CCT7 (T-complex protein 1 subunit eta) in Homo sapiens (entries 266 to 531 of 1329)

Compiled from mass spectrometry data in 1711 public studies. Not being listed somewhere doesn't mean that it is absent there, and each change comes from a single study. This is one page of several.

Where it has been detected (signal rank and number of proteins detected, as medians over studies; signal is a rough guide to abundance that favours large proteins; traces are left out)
* PeTa cells; no. 160 of 3700 (1 study)
* N/TERT keratinocytes; no. 180 of 4700 (1 study)
* MEL202 R625G-DEG cells; no. 240 of 7900 (1 study)
* bronchial epithelial cells; no. 160 of 3700 (3 studies, 13 to 470)
* valve interstitial cells; no. 230 of 7600 (1 study)
* U-87 MG cells; no. 190 of 5200 (4 studies, 140 to 250)
* SK-MEL-2 cells; no. 220 of 6600 (1 study)
* Caco-2 cells; no. 180 of 4500 (7 studies, 51 to 420)
* Huh7 cells; no. 220 of 6500 (14 studies, middle half 130 to 320)
* HFE145 cells; no. 130 of 2400 (1 study)
* A549 cells; no. 210 of 6200 (33 studies, middle half 160 to 300)
* ERα-CALUX cells; no. 190 of 4700 (1 study)
* liver sinusoidal endothelial cells; no. 220 of 6800 (1 study)
* A549 cells (Homo sapiens with Influenza B virus); no. 200 of 5300 (1 study)
* intervertebral disc (Homo sapiens with Mycobacterium tuberculosis); no. 100 of 1400 (1 study)
* glioma stem cells; no. 230 of 7000 (3 studies, 140 to 280)
* NCM460 cells; no. 100 of 1300 (1 study)
* A1847 cells; no. 180 of 4400 (1 study)
* hematopoietic stem cells; no. 160 of 3500 (1 study)
* stem cell-derived cardiomyocyte aggregates; no. 170 of 4000 (1 study)
* HMy2.C1R cells; no. 240 of 7700 (1 study)
* HepAD38 cells; no. 180 of 4400 (1 study)
* naive pluripotent stem cells; no. 180 of 4300 (1 study)
* 786-O cells; no. 110 of 1600 (3 studies, 100 to 160)
* C-28/I2 cells; no. 170 of 3800 (1 study)
* CCRF-CEM cells; no. 170 of 3600 (1 study)
* trophectoderm-like cells; no. 260 of 8600 (1 study)
* RPTEC/TERT1 cells; no. 160 of 3300 (2 studies)
* Caki-2 cells; no. 130 of 2100 (2 studies, 100 to 150)
* LP-1 cells; no. 250 of 8100 (1 study)
* UMRC-2 cells; no. 140 of 2400 (1 study)
* Tig120 fibroblasts; no. 160 of 3500 (1 study)
* SU.86.86 cells; no. 250 of 7900 (1 study)
* AC16 cells; no. 230 of 6500 (2 studies, 200 to 250)
* PC-3 cells; no. 220 of 5800 (10 studies, middle half 160 to 260)
* naive T cells; no. 210 of 5400 (1 study)
* SUIT-2.028 cells; no. 120 of 1700 (1 study)
* MRC-5 cells (Homo sapiens with Simian adenovirus Y25 with Severe acute respiratory syndrome coronavirus 2); no. 220 of 5900 (1 study)
* memory T cells; no. 220 of 5500 (1 study)
* MM6 cells; no. 220 of 5900 (1 study)
* HCC38 cells; no. 90 of 960 (1 study)
* ACH-3P cells; no. 150 of 2600 (1 study)
* HEK293T cells (Homo sapiens with Severe acute respiratory syndrome coronavirus 2); no. 210 of 5200 (1 study)
* SW48 cells; no. 170 of 3400 (1 study)
* neuroblastoma cells; no. 120 of 1600 (3 studies, 94 to 350)
* pluripotent stem cell-derived neurons; no. 190 of 4100 (1 study)
* HFE cells; no. 120 of 1700 (1 study)
* RMG-1 cells; no. 150 of 2500 (1 study)
* mesangial cells; no. 240 of 6800 (1 study)
* pericytes (Homo sapiens with Severe acute respiratory syndrome coronavirus 2); no. 240 of 6500 (1 study)
* monocytes (Homo sapiens with Zika virus); no. 160 of 2800 (1 study)
* bone marrow leukemic blasts; no. 140 of 2200 (1 study)
* KMS-34 cells; no. 200 of 4700 (1 study)
* HUVEC; no. 230 of 6000 (7 studies, 110 to 370)
* HFF-1 cells (Homo sapiens with Human betaherpesvirus 5); no. 210 of 5100 (1 study)
* imBMEP-A cells; no. 180 of 3500 (1 study)
* MDA-MB-436 cells; no. 120 of 1600 (1 study)
* low-grade serous ovarian cancer cells; no. 170 of 3400 (1 study)
* iPSC-derived neurons; no. 250 of 6800 (6 studies, 130 to 350)
* HCC827 cells; no. 200 of 4500 (2 studies, 81 to 320)
* pancreatic ductal adenocarcinoma cells; no. 110 of 1400 (1 study)
* Mono-Mac-6 cells; no. 230 of 6000 (1 study)
* CD4+CCR6+ T cells; no. 210 of 5000 (1 study)
* NCI-H23 cells; no. 220 of 5400 (2 studies, 200 to 250)
* HBLAK cells; no. 150 of 2400 (1 study)
* intervertebral disc; no. 110 of 1400 (1 study)
* SK-N-SH cells (Homo sapiens with Severe acute respiratory syndrome coronavirus 2); no. 210 of 4600 (1 study)
* AsPC-1 cells; no. 190 of 4000 (3 studies, 110 to 390)
* A375R cells; no. 230 of 5600 (1 study)
* MFM223 and MDA-MB-231 cells; no. 250 of 6900 (1 study)
* PANC-1 cells; no. 190 of 3800 (10 studies, middle half 120 to 230)
* Burkitt lymphoma tumor; no. 210 of 4900 (1 study)
* brain microvascular endothelial cells; no. 210 of 4900 (5 studies, 200 to 410)
* NUGC cells; no. 150 of 2200 (1 study)
* HPDE cells; no. 160 of 2500 (1 study)
* EA.hy926 cells; no. 270 of 7900 (2 studies, 240 to 310)
* Hs 766T cells; no. 150 of 2400 (2 studies, 140 to 160)
* CD34+ bone marrow cells; no. 200 of 4100 (1 study)
* activated CD4+ T cells; no. 180 of 3400 (1 study)
* blastocyst; no. 240 of 5800 (1 study)
* cortical neurons; no. 140 of 2200 (1 study)
* BJ-5ta cells; no. 250 of 6400 (1 study)
* trophoblast stem cells; no. 230 of 5200 (2 studies, 150 to 300)
* HT-29 cells; no. 270 of 7100 (6 studies, 150 to 400)
* patient-derived glioblastoma cells; no. 200 of 4100 (1 study)
* prostate cancer cells; no. 270 of 7100 (3 studies, 220 to 400)
* LOUCY cells; no. 190 of 3600 (1 study)
* HSB-2 cells; no. 180 of 3300 (1 study)
* skeletal muscle myotubes; no. 190 of 3400 (2 studies, 71 to 300)
* MDA-MB-231 cells; no. 210 of 4100 (40 studies, middle half 160 to 260)
* NLF cells; no. 190 of 3600 (1 study)
* T47D cells; no. 210 of 4300 (8 studies, middle half 170 to 270)
* colorectal cancer organoids; no. 220 of 4600 (4 studies, 110 to 840)
* neural stem cells; no. 300 of 8400 (2 studies)
* A2780 cells; no. 260 of 6100 (4 studies, 98 to 650)
* Ishikawa cells; no. 240 of 5400 (2 studies, 180 to 300)
* iPSC-derived myoblasts; no. 250 of 5700 (1 study)
* KM12L4a cells; no. 250 of 5600 (1 study)
* acute myeloid leukemia cells; no. 220 of 4300 (1 study)
* RPE1 cells; no. 180 of 3000 (6 studies, 130 to 310)
* NCI-H1975 cells; no. 240 of 5500 (2 studies, 190 to 300)
* PNT1A cells; no. 240 of 5300 (1 study)
* iPSC-derived podocytes; no. 200 of 3400 (1 study)
* meibomian gland carcinoma cells; no. 200 of 3800 (1 study)
* astrocytes; no. 210 of 4000 (3 studies, 200 to 300)
* BLM cells; no. 300 of 7700 (1 study)
* MNT-1 cells; no. 260 of 5800 (2 studies, 180 to 340)
* astrocytes (Homo sapiens with Severe acute respiratory syndrome coronavirus 2); no. 250 of 5600 (1 study)
* fibroblasts (Homo sapiens with Murine respirovirus); no. 290 of 7300 (1 study)
* pancreatic cancer cells; no. 270 of 6300 (3 studies, 200 to 370)
* A-498 cells; no. 250 of 5300 (2 studies, 210 to 290)
* SW480 and SW620 cells; no. 210 of 3700 (1 study)
* A549-ACE2 cells (Homo sapiens with Severe acute respiratory syndrome-related coronavirus); no. 260 of 5700 (1 study)
* UPMD2 cells; no. 190 of 3200 (1 study)
* cholangiocytes; no. 300 of 7500 (1 study)
* SU-DIPGXIII cells; no. 180 of 2600 (1 study)
* H4 cells; no. 250 of 5100 (1 study)
* HSMM-C3 cells; no. 220 of 4100 (1 study)
* medulloblastoma; no. 310 of 7700 (2 studies, 190 to 420)
* brain endothelial cells; no. 320 of 8500 (1 study)
* jejunal enteroids; no. 290 of 6700 (1 study)
* MM.1S cells; no. 260 of 5600 (8 studies, middle half 240 to 310)
* midbrain organoids; no. 240 of 4400 (2 studies, 180 to 290)
* JSQ-3 cells; no. 200 of 3300 (1 study)
* iPSC-derived retinal pigment epithelium; no. 310 of 7600 (1 study)
* SK-N-SH cells; no. 210 of 3300 (1 study)
* BT-20 cells; no. 280 of 6000 (2 studies, 180 to 380)
* osteoblasts; no. 300 of 7100 (1 study)
* A549 cells (Homo sapiens with Severe acute respiratory syndrome coronavirus 2); no. 230 of 4100 (4 studies, 140 to 440)
* nasal epithelium ALI culture (Homo sapiens with Severe acute respiratory syndrome coronavirus 2); no. 240 of 4300 (1 study)
* MCF7 cells; no. 230 of 4100 (38 studies, middle half 180 to 320)
* H1688 cells; no. 170 of 2200 (1 study)
* nasal epithelium ALI culture; no. 240 of 4300 (1 study)
* keratinocytes; no. 230 of 4100 (6 studies, 130 to 500)
* BT40 cells; no. 250 of 4600 (1 study)
* ovarian carcinoma; no. 240 of 4400 (1 study)
* adrenal medulla; no. 180 of 2400 (1 study)
* SNU-475 cells; no. 120 of 1000 (1 study)
* HepG2 cells; no. 280 of 5700 (22 studies, middle half 170 to 330)
* fibroblasts; no. 280 of 5700 (6 studies, 240 to 320)
* SiHa cells; no. 140 of 1400 (1 study)
* KM12 cells; no. 270 of 5500 (2 studies, 81 to 460)
* cartilage chondrocytes; no. 200 of 3100 (1 study)
* PL45 cells; no. 180 of 2500 (1 study)
* HK-2 cells (Homo sapiens with Severe acute respiratory syndrome coronavirus 2); no. 240 of 4300 (1 study)
* Hs 578T cells; no. 280 of 5600 (2 studies, 200 to 350)
* T cells; no. 220 of 3700 (7 studies, 54 to 650)
* AMO-1 cells; no. 230 of 3900 (2 studies, 100 to 360)
* KM12SM cells; no. 300 of 6700 (1 study)
* Flp-In T-REx 293 cells; no. 340 of 8300 (1 study)
* SK-N-SH cells (Homo sapiens with Japanese encephalitis virus); no. 210 of 3200 (1 study)
* dermal lymphatic endothelial cells; no. 250 of 4600 (1 study)
* podocytes; no. 190 of 2700 (2 studies, 160 to 220)
* DU145 cells; no. 290 of 6200 (2 studies, 270 to 320)
* LNCaP cells; no. 260 of 5000 (8 studies, middle half 240 to 330)
* H226 cells; no. 210 of 3100 (1 study)
* HPAC cells; no. 180 of 2400 (3 studies, 170 to 290)
* SK-N-SH cells (Homo sapiens with West Nile virus); no. 210 of 3200 (1 study)
* aortic endothelial cells; no. 300 of 6100 (2 studies, 240 to 350)
* Huh-7 Lunet cells; no. 200 of 2700 (1 study)
* SW1463 cells; no. 350 of 8600 (1 study)
* AML cells; no. 290 of 5800 (4 studies, 84 to 630)
* HaCaT cells (Homo sapiens with Human alphaherpesvirus 1); no. 290 of 5800 (1 study)
* trophectoderm stem cells; no. 210 of 3000 (1 study)
* Huh7 xenograft tumor (Homo sapiens with Mus musculus); no. 260 of 4400 (1 study)
* bone marrow mesenchymal stem cells; no. 240 of 4000 (3 studies, 140 to 400)
* RERF-LC-KJ cells; no. 220 of 3300 (1 study)
* neural progenitor cells; no. 300 of 5700 (5 studies, 160 to 380)
* colon organoids; no. 230 of 3300 (3 studies, 190 to 340)
* RPMI-8226 cells; no. 270 of 4900 (3 studies, 190 to 320)
* KM12C cells; no. 320 of 6800 (1 study)
* K029A cells; no. 320 of 6600 (1 study)
* sperm; no. 200 of 2600 (9 studies, middle half 120 to 230)
* T-ALL cells; no. 270 of 4800 (2 studies, 160 to 390)
* RCC4 cells; no. 320 of 6300 (1 study)
* lentoid bodies; no. 370 of 8700 (1 study)
* differentiated neurons; no. 230 of 3200 (1 study)
* BJ fibroblasts; no. 200 of 2500 (1 study)
* astrocytes (Homo sapiens with Human immunodeficiency virus 1 with Severe acute respiratory syndrome coronavirus 2); no. 300 of 5600 (1 study)
* myoblasts (Homo sapiens with Zika virus); no. 230 of 3300 (1 study)
* aortic smooth muscle cells; no. 290 of 5300 (1 study)
* ES-2 cells; no. 280 of 4800 (1 study)
* BT-474 cells; no. 310 of 5800 (4 studies, 250 to 360)
* NCI-H292 cells; no. 180 of 2000 (1 study)
* myoblasts; no. 210 of 2700 (2 studies, 180 to 230)
* peripheral blood leukemia cells; no. 300 of 5600 (3 studies, 260 to 320)
* pluripotent stem cells; no. 300 of 5600 (1 study)
* HD-MB03 cells; no. 270 of 4300 (2 studies, 210 to 320)
* RH36 cells; no. 260 of 4300 (1 study)
* SCaBER cells; no. 300 of 5400 (1 study)
* HFFF2 cells; no. 330 of 6700 (1 study)
* EGI-1 cells; no. 310 of 5800 (1 study)
* ABC-1 cells; no. 240 of 3300 (1 study)
* pelvis; no. 300 of 5400 (1 study)
* HLE-B3 cells; no. 280 of 4600 (1 study)
* BPH1 cells; no. 160 of 1600 (1 study)
* lung endothelial cells; no. 380 of 8500 (1 study)
* iPSC-derived endothelial cells; no. 340 of 6700 (1 study)
* WI-38 cells; no. 210 of 2500 (1 study)
* ChiPS4 cells; no. 260 of 3900 (1 study)
* ARPE-19 cells; no. 340 of 6600 (2 studies, 300 to 380)
* Merkel cell carcinoma xenograft tumor (Homo sapiens with Mus musculus); no. 440 of 11000 (1 study)
* MRC-5 cells; no. 250 of 3500 (3 studies, 200 to 260)
* iPSC-derived cardiomyocyte differentiation culture; no. 280 of 4400 (1 study)
* choroid plexus organoids; no. 340 of 6300 (1 study)
* LX-2 cells; no. 360 of 7300 (2 studies, 190 to 540)
* Huh7 cells (Homo sapiens with MERS coronavirus); no. 350 of 6900 (1 study)
* SK-N-BE(2)-C cells; no. 290 of 4700 (1 study)
* glioblastoma; no. 250 of 3400 (8 studies, middle half 190 to 380)
* telencephalic organoids; no. 330 of 5900 (1 study)
* iPSC-derived midbrain progenitor cells; no. 350 of 6700 (1 study)
* skin fibroblasts; no. 260 of 3800 (9 studies, middle half 230 to 330)
* kidney endothelial cells; no. 400 of 8500 (1 study)
* ML-2 cells; no. 330 of 5800 (1 study)
* conventional CD4+ T cells; no. 240 of 3000 (1 study)
* CD4+ CAR-T cells; no. 310 of 5100 (1 study)
* iPSC-derived cardiomyocytes; no. 290 of 4600 (8 studies, middle half 210 to 400)
* induced regulatory T cells; no. 260 of 3500 (1 study)
* iPSC-derived astrocytes; no. 360 of 6800 (4 studies, 270 to 930)
* mesenchymal stem cells; no. 300 of 4800 (4 studies, 190 to 400)
* melanoma; no. 380 of 7300 (3 studies, 130 to 740)
* CD3+ T cells; no. 240 of 3100 (1 study)
* mobilized peripheral blood CD34+ cells; no. 400 of 8300 (1 study)
* MCF10A cells; no. 260 of 3400 (11 studies, middle half 140 to 380)
* OVCAR-8 cells; no. 340 of 6000 (3 studies, 160 to 440)
* SK-MEL-239 cells; no. 300 of 4700 (1 study)
* CD8+ T cell clones; no. 240 of 2800 (1 study)
* 3D bone model; no. 260 of 3300 (1 study)
* air-liquid interface bronchial epithelial cultures (Homo sapiens with Rhinovirus C); no. 200 of 1900 (1 study)
* TIG-3 cells; no. 370 of 6700 (1 study)
* SQ20B cells; no. 260 of 3200 (1 study)
* ovarian tumor; no. 380 of 7300 (3 studies, 360 to 600)
* CD8+ CAR-T cells; no. 360 of 6400 (1 study)
* cardiac endothelial cells; no. 410 of 8400 (1 study)
* liver endothelial cells; no. 420 of 8400 (1 study)
* iPSC-derived midbrain dopaminergic neurons; no. 380 of 6800 (2 studies, 310 to 440)
* N/TERT-1 keratinocytes; no. 380 of 6900 (1 study)
* regulatory T cells; no. 260 of 3100 (1 study)
* umbilical vein endothelial cells; no. 300 of 4100 (6 studies, 100 to 360)
* MEG-01 cells; no. 390 of 7300 (2 studies, 370 to 420)
* peripheral blood AML blasts; no. 340 of 5500 (1 study)
* VCaP cells; no. 370 of 6300 (2 studies, 270 to 460)
* vertebra; no. 350 of 5700 (1 study)
* HEK293T cells (Homo sapiens with Human immunodeficiency virus 2); no. 130 of 820 (1 study)
* brain organoids (Homo sapiens with Oropouche virus); no. 340 of 5200 (1 study)
* endothelial colony forming cells; no. 420 of 8300 (1 study)
* neural stem cell spheroids; no. 240 of 2600 (1 study)
* skin-derived mast cells; no. 300 of 4100 (1 study)
* ventricular zone; no. 240 of 2600 (1 study)
* UPMM3 cells; no. 260 of 3200 (1 study)
* induced hepatocytes; no. 360 of 5900 (1 study)
* HEL cells; no. 350 of 5500 (1 study)
* BE(2)-C cells; no. 350 of 5400 (2 studies, 210 to 480)
* CD4+ T cells; no. 340 of 5200 (4 studies, 120 to 890)
* peripheral blood leukocytes; no. 300 of 4100 (1 study)
* JHOC-5 cells; no. 390 of 6900 (2 studies, 330 to 450)
* T24 cells; no. 310 of 4400 (4 studies, 80 to 1100)
* pelvis bone marrow; no. 350 of 5500 (1 study)
* glioblastoma stem cells; no. 260 of 2900 (2 studies, 140 to 370)
* blood outgrowth endothelial cells; no. 430 of 8300 (1 study)
* dental pulp stem cells; no. 310 of 4400 (1 study)
* decidua; no. 210 of 1900 (1 study)
* premotor cortex; no. 290 of 3700 (1 study)
* pancreatic β-like cell spheroids; no. 230 of 2400 (1 study)
* entorhinal cortex; no. 330 of 4800 (1 study)
* NCI-H929 cells; no. 440 of 8500 (1 study)